== Os01g0859200 protein (Os01g0859200) in Oryza sativa ==

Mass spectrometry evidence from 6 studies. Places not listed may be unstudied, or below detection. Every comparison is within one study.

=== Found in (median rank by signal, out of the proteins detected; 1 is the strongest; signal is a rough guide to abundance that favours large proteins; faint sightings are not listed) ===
- seedling: rank 2500 of 4200 (1 study)
- shoot: rank 2700 of 4300 (1 study)
- leaf: rank 3600 of 7500 (3 studies, 2900 to 4700)
- seed: rank 3300 of 6000 (1 study)

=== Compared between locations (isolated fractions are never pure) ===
- seed vs leaf — Oryza sativa — 2.1× higher (n=3)